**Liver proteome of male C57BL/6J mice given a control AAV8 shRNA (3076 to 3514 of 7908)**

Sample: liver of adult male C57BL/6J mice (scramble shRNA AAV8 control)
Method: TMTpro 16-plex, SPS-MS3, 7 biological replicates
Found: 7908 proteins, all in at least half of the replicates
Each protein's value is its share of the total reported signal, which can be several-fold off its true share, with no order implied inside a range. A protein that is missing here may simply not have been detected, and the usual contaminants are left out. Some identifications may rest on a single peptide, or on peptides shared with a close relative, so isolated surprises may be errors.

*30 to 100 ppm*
Aars2; Abcd1; Acmsd; Acnat2; Acot11; Acot9; Acp5; Acyp1; Adam10; Adcy9; Adpgk.
Adprs; Afm; Agpat5; Agrn; Aif1; Akr1c20; Alas2; Aldoc; Anp32a; Aox4; Ap3s1.
Aqr; Arglu1; Arhgap12; Arhgap42; Arhgef26; Arl3; Arl6ip4; Atad2b; Atp11a; Atp5f1e; Atp6v1d.
Atp7b; Atp8b1; Aup1; Babam1; Bag5; Bcar1; Bin1; Bloc1s1; Bloc1s6; Bms1; Bola2.
Btaf1; C2cd2l; Cab39l; Cacybp; Calm2; Camsap3; Cant1; Capn7; Capza2; Cbr3; Ccnk.
Ccnt1; Ccs; Cd38; Cd5l; Cd82; Cdc73; Celf2; Cemip2; Chd2; Chid1; Chkb.
Chm; Cideb; Cisd3; Clic1; Cnot2; Cnp; Cnpy3; Cog5; Commd8; Cpn1; Cryzl1.
Csk; Csrp2; Ctps1; Ctsc; Cyp39a1; Dad1; Dap; Dars2; Dazap1; Dctn6; Ddx18.
Ddx20; Ddx39a; Ddx41; Ddx47; Dgat2; Diablo; Dlg3; Dnajc2; Dnajc25; Dnajc5; Dock2.
Dock4; Dock5; Dtymk; Dus1l; Edem3; Eef1e1; Eif2ak2; Eif3k; Elmo3; Elovl2; Elp4.
Emc2; Emg1; Engase; Ergic1; Ergic3; Etfrf1; Exoc6; F13a1; Fam114a2; Fam210a; Fam91a1.
Fam98a; Fam98b; Fbxo21; Fbxo3; Fgd6; Fmo2; Focad; Folr2; Foxk1; Fryl; Ftsj3.
Fxr2; Fyttd1; Galns; Gba2; Gbp2; Gbp2b; Gchfr; Gfer; Gga1; Gnpat; Gpat4.
Grb14; Grb7; Gtf2b; Gucy1b1; Guf1; Gyg1; H1-1; Habp4; Hdac1; Hdac6; Hdgfl2.
Hectd4; Homer2; Hook2; Hspa12a; Hspa12b; Hspa14; Hycc2; Iba57; Ifit1; Igkc; Il6st.
Iscu; Itgb2; Itprid2; Kctd12; Kdm1a; Kif2a; Kpna1; Kpna2; Kpna3; Kpna6; Kti12.
Lamc1; Lancl1; Lcat; Letmd1; Lipa; Lman2l; Lrrc8d; Lsg1; Luc7l; Lyrm4; Magi3.
Mapk9; Mapre1; Mark2; Masp1; Mbl1; Mboat7; Mdn1; Mdp1; Mif; Mink1; Mios.
Mix23; Mkrn2; Mms19; Mpeg1; Mrpl12; Mrpl21; Mrpl30; Mrpl38; Mrpl41; Mrpl43; Mrpl53.
Mrpl57; Mrpl9; Mrps11; Mrps26; Mrps6; Mrtfb; Msmo1; Mtfr1l; Mtss1; Mup19; Mvb12a.
Myl6; Naa25; Nagk; Nanp; Nat2; Nat8f5; Ncoa5; Ndufa5; Ndufb1; Ndufb4; Ndufb8.
Neo1; Nfia; Nfx1; Nid2; Nipbl; Nmd3; Nme3; Noc2l; Noc3l; Nop16; Nostrin.
Nr3c1; Nrp1; Nudt16; Nudt2; Nudt5; Nudt8; Numb; Nup160; Nutf2; Ostf1; Otud4.
Paf1; Palmd; Pals1; Pank1; Parp12; Parvb; Pck2; Pcna; Pdzd8; Pea15; Pf4.
Pfkp; Pgghg; Pggt1b; Phactr4; Phyhd1; Pi4k2a; Pi4kb; Plbd2; Plin5; Plpp3; Plvap.
Pmvk; Poglut1; Polb; Ppil4; Ppp1cb; Ppp1r3b; Ppp4c; Prepl; Prkar2b; Prkd2; Prpf4.
Psd3; Psmb7; Psmf1; Psmg1; Ptbp1; Ptpmt1; Ptpn12; Ptprc; Pus10; Pyroxd2; Qki.
Qrsl1; Rab12; Rab17; Rab4b; Rala; Rasip1; Rcn1; Rdh10; Rdh14; Relch; Rer1.
Rexo2; Rhpn2; Rpap3; Rpl22l1; Rps14; Rps29; Rras; Rrm1; Rrs1; Rspry1; Rwdd1.
Sar1a; Sat2; Scamp3; Scarb1; Scyl3; Sdr42e1; Sdsl; Sec61b; Selenow; Sema4a; Serpina10.
Sgsh; Sh3gl1; Shc1; Siae; Skt; Slc16a10; Slc35a3; Slc38a10; Slc38a4; Slc39a14; Slc4a4.
Slc9a3r2; Smad4; Smarca4; Smg1; Snrk; Sod1; Spcs1; Srek1; Srp19; Srsf6; Ssr4.
Ssrp1; Stag1; Stap2; Stard4; Stard5; Stim2; Stk38; Stk38l; Stom; Stoml2; Stx18.
Stx4; Sult1b1; Sumo1; Tax1bp1; Tbcb; Tbcd; Tbce; Tbl3; Tcirg1; Tdrd3; Tha1.
Thoc1; Thtpa; Timm10; Timmdc1; Tle1; Tm9sf3; Tm9sf4; Tmco1; Tmem135; Tmem186; Tmem19.
Tnpo3; Tom1; Tomm34; Tomm40l; Tor1b; Trabd; Trappc5; Trim21; Trmt1l; Trmu; Tsr1.
Ttc1; Ttc27; Tubb1; Tubgcp3; Tut4; Uba5; Ube2d3; Ube2g1; Ube2h; Ube2i; Ube2o.
Ublcp1; Ubr1; Ugt1a6b; Urb1; Urb2; Usp34; Usp40; Utp14a; Vipas39; Vps11; Vps25.
Vps37a; Vps8; Vrk3; Vwf; Wasf2; Washc1; Wasl; Wbp11; Wdr3; Wdr44; Wdr75.
Xpo4; Yap1; Ybx1; Ybx3; Yes1; Ythdc2; Zc3h11a; Zfyve16; Zfyve26; Zhx2.